Title: Bordetella pertussis bfrD, Probable TonB-dependent receptor BfrD

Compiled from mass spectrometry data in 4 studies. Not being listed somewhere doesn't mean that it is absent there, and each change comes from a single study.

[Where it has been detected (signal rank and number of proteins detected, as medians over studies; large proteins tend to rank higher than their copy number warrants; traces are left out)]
- cultured cells | rank 100 of 1500 (4 studies, 68 to 480)

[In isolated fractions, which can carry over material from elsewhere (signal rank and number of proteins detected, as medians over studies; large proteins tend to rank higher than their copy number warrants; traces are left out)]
- cultured cells, culture medium | rank 76 of 710 (1 study)

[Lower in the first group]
- Bordetella pertussis Tohama I bacterial cells grown in Stainer-Scholte medium; JN1 rplN 5'-UTR mutant vs wild type: 70x (n=3)
- TCA-precipitated culture supernatant of Bordetella pertussis Tohama I grown in Stainer-Scholte medium; JN1 rplN 5'-UTR mutant vs wild type: 7.4x (n=3)